# Slc12a1 (Solute carrier family 12 member 1), Mus musculus

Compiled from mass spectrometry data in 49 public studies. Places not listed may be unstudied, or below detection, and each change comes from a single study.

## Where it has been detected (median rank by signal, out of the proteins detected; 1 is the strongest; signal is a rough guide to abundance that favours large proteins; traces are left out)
kidney (Mus musculus with Mouse kidney parvovirus) [no. 230 of 2100 (1 study)]
kidney [no. 380 of 4600 (28 studies, middle half 250 to 570)]
urine [no. 230 of 1300 (2 studies, 220 to 240)]
kidney tubules [no. 670 of 6100 (2 studies, 600 to 750)]
glomerulus [no. 680 of 4200 (5 studies, 250 to 4100)]
kidney glomerulus [no. 1100 of 8800 (1 study)]
abscess interface (Mus musculus with Staphylococcus aureus) [no. 590 of 2200 (1 study)]
kidney cortex [no. 760 of 1700 (2 studies, 700 to 820)]
glomeruli [no. 2100 of 9700 (1 study)]
heart [no. 2700 of 4700 (3 studies, 400 to 3300)]
cortical GFP-negative cells [no. 2800 of 4700 (1 study)]

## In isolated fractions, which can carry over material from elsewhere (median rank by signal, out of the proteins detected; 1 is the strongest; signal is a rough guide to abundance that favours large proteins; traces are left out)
kidney, integral membranes [no. 50 of 1700 (1 study)]
kidney, extracted fraction [no. 65 of 2300 (1 study)]
kidney, nuclear extract [no. 450 of 7200 (1 study)]
kidney tubular epithelial cells, mitochondria [no. 290 of 1400 (1 study)]

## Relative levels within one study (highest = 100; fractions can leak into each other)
kidney 100, brain 11, liver 10
kidney 100
kidney 100, liver 12, brain 12

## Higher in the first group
brain of C57BL/6J mice | 4 weeks vs 1 week of age | 3.8x (n=9)
kidney of C57BL/6J mice | 4 weeks vs 1 week of age | 2.7x (n=10)

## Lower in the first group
kidney of adult mice | unilateral ureteral obstruction vs sham operation | 14x (n=5)

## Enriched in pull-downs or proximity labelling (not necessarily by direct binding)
streptavidin pull-downs of mitochondrial proximity-labeled proteins from dissociated kidney cells of healthy C57BL/6 mice | photocatalyst CAT-S labeling vs no-catalyst control | 2.1x (n=3)
streptavidin pull-downs of APEX2-biotinylated proteins from the substantia nigra pars compacta of adult mice with Anxa1-Cre-targeted dopamine neurons | Anxa1-Cre APEX2 pull-down vs Cre-negative control, Lrrk2 G2019S vehicle | quantified only in G2019S vehicle (n=3)

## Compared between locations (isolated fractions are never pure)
Mus musculus | abscess interface vs cortex, 10 days post infection | quantified only in Cortex 10 dpi (n=2)
Mus musculus | kidney vs brain | 8.7x higher (n=2)
Mus musculus | kidney vs brain | 8.5x higher (n=2)
Mus musculus nuclear extract | kidney vs liver, ZT4 | quantified only in Kidney ZT4 (n=3)
Mus musculus nuclear extract | kidney vs liver, ZT7 | quantified only in Kidney ZT7 (n=3)
Mus musculus | abscess vs cortex, 4 days post infection | quantified only in Cortex 4 dpi (n=3)
Mus musculus | lung vs kidney | quantified only in kidney (n=3)